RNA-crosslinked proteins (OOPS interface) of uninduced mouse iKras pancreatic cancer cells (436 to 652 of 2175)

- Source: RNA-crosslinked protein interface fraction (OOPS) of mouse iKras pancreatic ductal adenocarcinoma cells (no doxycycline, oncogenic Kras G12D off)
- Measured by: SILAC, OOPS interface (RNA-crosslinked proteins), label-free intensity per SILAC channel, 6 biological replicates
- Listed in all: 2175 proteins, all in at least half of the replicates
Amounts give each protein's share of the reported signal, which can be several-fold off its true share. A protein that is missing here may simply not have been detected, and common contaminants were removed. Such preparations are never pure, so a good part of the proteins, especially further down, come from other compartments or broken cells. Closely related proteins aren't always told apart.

gene	name	abundance (ppm)	seen_in	usual_location
Rpl21	Large ribosomal subunit protein eL21	260	5/6	cytoplasm and cytosol
Sec61b	Protein transport protein Sec61 subunit beta	260	3/6	endoplasmic reticulum
Bsg	Basigin	250	6/6	cell membrane and photoreceptor inner segment
Rpl3	Large ribosomal subunit protein uL3	250	6/6	nucleus and nucleolus
Vdac1	Non-selective voltage-gated ion channel VDAC1	250	6/6	mitochondrion and cell membrane
Ebna1bp2	Probable rRNA-processing protein EBP2	250	5/6	nucleus and nucleolus
Tmpo	Lamina-associated polypeptide 2, isoforms alpha/zeta	250	5/6	nucleus and chromosome
Zc3h4	Zinc finger CCCH domain-containing protein 4	250	6/6	chromosome
Cd2ap	CD2-associated protein	250	6/6	cytoplasm and cytoskeleton
Helz2	3'-5' exoribonuclease HELZ2	250	4/6	cytoplasm
Fscn1	Fascin	250	5/6	cytoplasm and cytosol
Rbms1	RNA-binding motif, single-stranded-interacting protein 1	250	5/6	nucleus
Mpp1	55 kDa erythrocyte membrane protein	250	6/6	cell membrane and cell projection
Misp	Mitotic interactor and substrate of PLK1	240	4/6	cell junction and focal adhesion
Csrp1	Cysteine and glycine-rich protein 1	240	5/6	nucleus
Btf3	Transcription factor BTF3	240	6/6	cytoplasm and nucleus
Zc3h14	Zinc finger CCCH domain-containing protein 14	240	6/6	nucleus
Fmr1	Fragile X messenger ribonucleoprotein 1	240	6/6	cytoplasm and cytoplasmic ribonucleoprotein granule
Mtap	S-methyl-5'-thioadenosine phosphorylase	240	5/6	cytoplasm and nucleus
Luc7l	Putative RNA-binding protein Luc7-like 1	240	5/6	
Nars1	Asparagine--tRNA ligase, cytoplasmic	240	5/6	cytoplasm
Ppp2r1a	Serine/threonine-protein phosphatase 2A 65 kDa regulatory subunit A alpha isoform	240	5/6	cytoplasm and nucleus
Chd4	Chromodomain-helicase-DNA-binding protein 4	230	6/6	nucleus and cytoplasm
Fxr2	RNA-binding protein FXR2	230	6/6	cytoplasm and cytoplasmic ribonucleoprotein granule
Rbm10	RNA-binding protein 10	230	6/6	nucleus
Snrpe	Small nuclear ribonucleoprotein E	230	5/6	cytoplasm and cytosol
Gsn	Gelsolin	230	6/6	cytoplasm and cytoskeleton
Cct3	T-complex protein 1 subunit gamma	230	5/6	cytoplasm
Rps23	Small ribosomal subunit protein uS12	230	5/6	cytoplasm and cytosol
Nufip2	FMR1-interacting protein NUFIP2	230	6/6	nucleus and cytoplasm
G3bp2	Ras GTPase-activating protein-binding protein 2	230	6/6	cytoplasm and stress granule
Znf622	Cytoplasmic 60S subunit biogenesis factor ZNF622	220	6/6	cytoplasm and nucleus
Vasp	Vasodilator-stimulated phosphoprotein	220	4/6	cytoplasm and cytoskeleton
Set	Protein SET	220	6/6	cytoplasm and cytosol
Mrpl44	Large ribosomal subunit protein mL44	220	5/6	mitochondrion
Rbpms	RNA-binding protein with multiple splicing	220	5/6	nucleus and cytoplasm
Zcchc8	Zinc finger CCHC domain-containing protein 8	220	5/6	nucleus and nucleoplasm
Anxa4	Annexin A4	220	6/6	zymogen granule membrane
H1-3	Histone H1.3	220	6/6	nucleus and chromosome
Tia1	Cytotoxic granule associated RNA binding protein TIA1	220	5/6	nucleus and cytoplasm
Farsa	Phenylalanine--tRNA ligase alpha subunit	220	5/6	cytoplasm
Ctr9	RNA polymerase-associated protein CTR9 homolog	220	5/6	nucleus
Hsph1	Heat shock protein 105 kDa	220	6/6	cytoplasm and nucleus
Mov10	Putative helicase MOV-10	220	3/6	cytoplasm and p-body
Rars1	Arginine--tRNA ligase, cytoplasmic	220	6/6	cytoplasm and cytosol
Ktn1	Kinectin	220	6/6	endoplasmic reticulum
Iws1	Protein IWS1 homolog	220	5/6	nucleus
Sart3	Spliceosome associated factor 3, U4/U6 recycling protein	220	6/6	nucleus and nucleoplasm
Tut1	Speckle targeted PIP5K1A-regulated poly(A) polymerase	220	6/6	nucleus and nucleolus
Rrp12	RRP12-like protein	220	6/6	nucleus and nucleolus
Jup	Junction plakoglobin	210	6/6	cell junction and adherens junction
Mrpl13	Large ribosomal subunit protein uL13m	210	5/6	mitochondrion
Tuba4a	Tubulin alpha-4A chain	210	5/6	cytoplasm and cytoskeleton
Septin9	Septin-9	210	4/6	cytoplasm and cytoskeleton
Tubb6	Tubulin beta-6 chain	210	5/6	cytoplasm and cytoskeleton
Safb2	Scaffold attachment factor B2	210	6/6	cytoplasm and nucleus
Capzb	F-actin-capping protein subunit beta	210	6/6	cytoplasm and cytoskeleton
Ttll12	Tubulin--tyrosine ligase-like protein 12	210	5/6	cytoplasm and midbody
Pdia4	Protein disulfide-isomerase A4	210	6/6	endoplasmic reticulum and melanosome
Rpl23	Large ribosomal subunit protein uL14	200	5/6	cytoplasm
Rpl19	Large ribosomal subunit protein eL19	200	5/6	cytoplasm
Prdx6	Peroxiredoxin-6	200	5/6	cytoplasm and lysosome
Larp4	La-related protein 4	200	6/6	cytoplasm and stress granule
Ptpra	Receptor-type tyrosine-protein phosphatase alpha	200	5/6	cell membrane and cell junction
Idh1	Isocitrate dehydrogenase [NADP] cytoplasmic	200	5/6	cytoplasm and cytosol
Snw1	SNW domain-containing protein 1	200	6/6	nucleus
Hnrnph3	Heterogeneous nuclear ribonucleoprotein H3	200	6/6	
Filip1l	Filamin A-interacting protein 1-like	200	4/6	cytoplasm and membrane
Pcm1	Pericentriolar material 1 protein	200	5/6	cytoplasm and cytoskeleton
Nes	Nestin	200	6/6	
Tpm1	Tropomyosin 1, alpha	200	5/6	
Cdh1	Cadherin-1	190	6/6	cell junction and adherens junction
Hspa4	Heat shock 70 kDa protein 4	190	5/6	cytoplasm
Capn2	Calpain-2 catalytic subunit	190	6/6	cytoplasm and cell membrane
Vcam1	Vascular cell adhesion protein 1	190	6/6	cell membrane and secreted
Mbnl2	Muscleblind-like protein 2	190	5/6	nucleus and cytoplasm
Fip1l1	Pre-mRNA 3'-end-processing factor FIP1	190	6/6	nucleus
Pop1	Processing of precursor 1, ribonuclease P/MRP family, (S. cerevisiae)	190	5/6	
Arglu1	Arginine and glutamate-rich protein 1	190	5/6	nucleus and chromosome
Actb	Actin, cytoplasmic 1	190	6/6	cytoplasm and cytoskeleton
Parp1	Poly [ADP-ribose] polymerase 1	190	5/6	chromosome and nucleus
Fhl3	Four and a half LIM domains protein 3	190	5/6	nucleus and cytoplasm
Vdac2	Non-selective voltage-gated ion channel VDAC2	180	5/6	mitochondrion and membrane
Gars1	Glycine--tRNA ligase	180	5/6	cytoplasm and mitochondrion
Gm20390	Nucleoside diphosphate kinase	180	5/6	
Pls3	Plastin-3	180	5/6	cytoplasm
Hdgfl2	Hepatoma-derived growth factor-related protein 2	180	6/6	cytoplasm and nucleus
Aco2	Aconitate hydratase, mitochondrial	180	5/6	mitochondrion
Epb41l2	Band 4.1-like protein 2	180	6/6	cytoplasm and cytoskeleton
Prrc2b	Protein PRRC2B	180	6/6	
Ilk	Scaffold protein ILK	180	5/6	cell junction and focal adhesion
Col4a2	Collagen alpha-2(IV) chain	180	5/6	secreted and extracellular space
Snrpd1	Small nuclear ribonucleoprotein Sm D1	180	5/6	cytoplasm and cytosol
Axl	Tyrosine-protein kinase receptor UFO	180	5/6	cell membrane
Skt	Sickle tail protein	180	5/6	cytoplasm and cytoskeleton
Uap1l1	UDP-N-acetylhexosamine pyrophosphorylase-like protein 1	180	5/6	
Cap1	Adenylyl cyclase-associated protein 1	180	5/6	cell membrane
Erp44	Endoplasmic reticulum resident protein 44	170	5/6	endoplasmic reticulum
Ptbp2	Polypyrimidine tract-binding protein 2	170	6/6	nucleus
Qtrt1	Queuine tRNA-ribosyltransferase catalytic subunit 1	170	6/6	cytoplasm and mitochondrion
Myl12b	Myosin regulatory light chain 12B	170	5/6	
Ddx54	ATP-dependent RNA helicase DDX54	170	6/6	nucleus and nucleolus
Dus3l	tRNA-dihydrouridine(47) synthase [NAD(P)(+)]-like	170	6/6	
Utrn	Utrophin	170	6/6	
Akap8l	A-kinase anchor protein 8-like	170	5/6	nucleus and pml body
Mtdh	Protein LYRIC	170	5/6	endoplasmic reticulum and nucleus
H1-4	Histone H1.4	170	6/6	nucleus and chromosome
Snrpb/Snrpn	Small nuclear ribonucleoprotein-associated protein B	170	5/6	cytoplasm and cytosol
Farsb	Phenylalanine--tRNA ligase beta subunit	170	5/6	cytoplasm
Grsf1	G-rich sequence factor 1	170	5/6	mitochondrion
Rangap1	Ran GTPase-activating protein 1	170	4/6	cytoplasm and nucleus
Ftsj3	pre-rRNA 2'-O-ribose RNA methyltransferase FTSJ3	170	6/6	nucleus and nucleolus
Cdh13	Cadherin-13	170	6/6	cell membrane and cytoplasm
Ddx39b	Spliceosome RNA helicase Ddx39b	170	5/6	nucleus and cytoplasm
Palld	Palladin	170	4/6	cytoplasm and cytoskeleton
Sart1	U4/U6.U5 tri-snRNP-associated protein 1	170	6/6	nucleus
Uchl1	Ubiquitin carboxyl-terminal hydrolase isozyme L1	160	5/6	cytoplasm and endoplasmic reticulum
Rplp1	Large ribosomal subunit protein P1	160	5/6	
Eprs1	Bifunctional glutamate/proline--tRNA ligase	160	6/6	cytoplasm and cytosol
Zranb2	Zinc finger Ran-binding domain-containing protein 2	160	6/6	nucleus
Mprip	Myosin phosphatase Rho-interacting protein	160	3/6	cytoplasm and cytoskeleton
Qki	KH domain-containing RNA-binding protein QKI	160	6/6	cytoplasm and nucleus
Aars1	Alanine--tRNA ligase, cytoplasmic	160	6/6	cytoplasm and nucleus
Kif23	Kinesin-like protein KIF23	160	4/6	nucleus and cytoplasm
Utp18	U3 small nucleolar RNA-associated protein 18 homolog	160	6/6	nucleus and nucleolus
Gnb2	Guanine nucleotide-binding protein G(I)/G(S)/G(T) subunit beta-2	160	5/6	cytoplasm and perinuclear region
Gnl3	Guanine nucleotide-binding protein-like 3	160	5/6	nucleus and nucleolus
Myof	Myoferlin	160	6/6	cell membrane and nucleus
Hint1	Adenosine 5'-monophosphoramidase HINT1	160	5/6	cytoplasm and nucleus
Enpp1	Ectonucleotide pyrophosphatase/phosphodiesterase family member 1	160	5/6	cell membrane and basolateral cell membrane
Cast	Calpastatin	150	6/6	
Lin7c	Protein lin-7 homolog C	150	3/6	cell membrane and basolateral cell membrane
Wdr1	WD repeat-containing protein 1	150	5/6	cytoplasm and cytoskeleton
Ppil4	Peptidyl-prolyl cis-trans isomerase-like 4	150	6/6	nucleus
Pdap1	28 kDa heat- and acid-stable phosphoprotein	150	6/6	
Cebpz	CCAAT/enhancer-binding protein zeta	150	5/6	nucleus
Ywhae	14-3-3 protein epsilon	150	5/6	nucleus and cytoplasm
Cactin	Splicing factor Cactin	150	5/6	nucleus and cytoplasm
Msln	Mesothelin	150	5/6	cell membrane and Golgi
Atxn2	Ataxin-2	150	6/6	cytoplasm
Acat2	Acetyl-CoA acetyltransferase, cytosolic	150	5/6	cytoplasm and cytosol
Cd44	CD44 antigen	150	6/6	
Fat1	FAT atypical cadherin 1	150	5/6	
Plin3	Perilipin-3	150	6/6	lipid droplet and endosome membrane
Eif3g	Eukaryotic translation initiation factor 3 subunit G	150	6/6	cytoplasm and nucleus
Scaf11	SR-related CTD-associated factor 11	150	6/6	
Rps28	Small ribosomal subunit protein eS28	150	5/6	cytoplasm and cytosol
H1-5	Histone H1.5	150	6/6	nucleus and chromosome
Tmod3	Tropomodulin-3	150	6/6	cytoplasm and cytoskeleton
Hdac7	Histone deacetylase 7	150	5/6	nucleus and cytoplasm
Myo1c	Unconventional myosin-Ic	150	6/6	cytoplasm and nucleus
Cirbp	Cold-inducible RNA-binding protein	140	6/6	nucleus and nucleoplasm
Nhp2	H/ACA ribonucleoprotein complex subunit 2	140	6/6	nucleus and nucleolus
Rpl18	Large ribosomal subunit protein eL18	140	6/6	cytoplasm and cytosol
Erh	Enhancer of rudimentary homolog	140	3/6	nucleus
Tpt1	Translationally-controlled tumor protein	140	5/6	cytoplasm
Edf1	Endothelial differentiation-related factor 1	140	6/6	cytoplasm and nucleus
Dnajc10	DnaJ homolog subfamily C member 10	140	5/6	endoplasmic reticulum
Cct6a	T-complex protein 1 subunit zeta	140	5/6	cytoplasm
Wars1	Tryptophan--tRNA ligase, cytoplasmic	140	5/6	cytoplasm
Cct8	T-complex protein 1 subunit theta	140	5/6	cytoplasm and cytoskeleton
Naa15	N-alpha-acetyltransferase 15, NatA auxiliary subunit	140	5/6	cytoplasm and nucleus
Ppp1r13l	RelA-associated inhibitor	140	6/6	cytoplasm and nucleus
Ppp1ca	Serine/threonine-protein phosphatase PP1-alpha catalytic subunit	140	5/6	cytoplasm and nucleus
Bop1	Ribosome biogenesis protein BOP1	140	5/6	nucleus and nucleolus
Rnf13	E3 ubiquitin-protein ligase RNF13	140	5/6	endoplasmic reticulum and late endosome membrane
Agrn	Agrin	140	4/6	synapse and cell membrane
Rpl11	Large ribosomal subunit protein uL5	140	5/6	nucleus and nucleolus
Dhx30	ATP-dependent RNA helicase DHX30	140	5/6	cytoplasm and mitochondrion
Itga2	Integrin alpha-2	140	5/6	membrane
Ddx24	ATP-dependent RNA helicase DDX24	140	6/6	cytoplasm and nucleus
Aatf	Protein AATF	140	6/6	nucleus and nucleolus
Cars1	Cysteine--tRNA ligase, cytoplasmic	140	6/6	cytoplasm
Esyt1	Extended synaptotagmin-1	140	5/6	endoplasmic reticulum and cell membrane
Acaa1a/Acaa1b	3-ketoacyl-CoA thiolase A, peroxisomal	140	5/6	peroxisome
Txnl1	Thioredoxin-like protein 1	140	5/6	cytoplasm and nucleus
Edc4	Enhancer of mRNA-decapping protein 4	130	5/6	cytoplasm and p-body
Ppp1r12a	Protein phosphatase 1 regulatory subunit 12A	130	6/6	cytoplasm and cytoskeleton
Sh3glb1	Endophilin-B1	130	5/6	cytoplasm and Golgi
Ddx27	Probable ATP-dependent RNA helicase DDX27	130	6/6	nucleus and nucleolus
Dhx15	ATP-dependent RNA helicase DHX15	130	5/6	nucleus and nucleolus
Septin2	Septin-2	130	5/6	cytoplasm and cytoskeleton
Fdps	Farnesyl pyrophosphate synthase	130	5/6	cytoplasm
Palmd	Palmdelphin	130	3/6	cytoplasm and cell projection
Rpl7l1	Large ribosomal subunit protein uL30-like 1	130	5/6	
Trip12	E3 ubiquitin-protein ligase TRIP12	130	6/6	nucleus and nucleoplasm
Paics	Bifunctional phosphoribosylaminoimidazole carboxylase/phosphoribosylaminoimidazole succinocarboxamide synthetase	130	6/6	
Cherp	Calcium homeostasis endoplasmic reticulum protein	130	5/6	cytoplasm and perinuclear region
Cacybp	Calcyclin-binding protein	130	5/6	nucleus and cytoplasm
Usp5	Ubiquitin carboxyl-terminal hydrolase 5	130	5/6	cytoplasm and stress granule
Surf6	Surfeit locus protein 6	130	5/6	nucleus and nucleoplasm
Eps8l2	Epidermal growth factor receptor kinase substrate 8-like protein 2	130	5/6	cytoplasm and cell projection
Calr	Calreticulin	130	5/6	endoplasmic reticulum and cytoplasm
Thoc2	THO complex subunit 2	130	4/6	nucleus and cytoplasm
Psmc3	26S proteasome regulatory subunit 6A	130	5/6	cytoplasm and nucleus
Sf3b4	Splicing factor 3B subunit 4	130	5/6	nucleus
Cep170	Centrosomal protein of 170 kDa	130	5/6	cytoplasm and cytoskeleton
Pcna	Proliferating cell nuclear antigen	130	5/6	nucleus
Samhd1	Deoxynucleoside triphosphate triphosphohydrolase SAMHD1	130	5/6	nucleus and chromosome
Dpf2	Zinc finger protein ubi-d4	130	4/6	nucleus and cytoplasm
Nsrp1	Nuclear speckle splicing regulatory protein 1	120	6/6	nucleus
Ctbp2	C-terminal-binding protein 2	120	5/6	nucleus and synapse
Hspb1	Heat shock protein beta-1	120	5/6	cytoplasm and nucleus
R3hdm1	R3hdm1 protein	120	6/6	
Rrp15	RRP15-like protein	120	6/6	
Gatad2b	Transcriptional repressor p66-beta	120	4/6	nucleus and chromosome
Ccar2	Cell cycle and apoptosis regulator protein 2	120	6/6	nucleus and cytoplasm
Zc3h11a	Zinc finger CCCH domain-containing protein 11A	120	6/6	nucleus
Hmgb2	High mobility group protein B2	120	5/6	nucleus and chromosome
Bms1	BMS1 homolog, ribosome assembly protein (Yeast)	120	5/6	
Nptn	Neuroplastin	120	5/6	cell membrane and postsynaptic density
Specc1	Cytospin-B	120	6/6	nucleus and membrane
Bysl	Bystin	120	5/6	cytoplasm and nucleus
Vars1	Valine--tRNA ligase	120	5/6	
Gtpbp4	GTP-binding protein 4	120	3/6	nucleus and nucleolus
Rbm42	RNA-binding protein 42	120	6/6	nucleus and cytoplasm
Ano1	Anoctamin-1	120	5/6	apical cell membrane and presynapse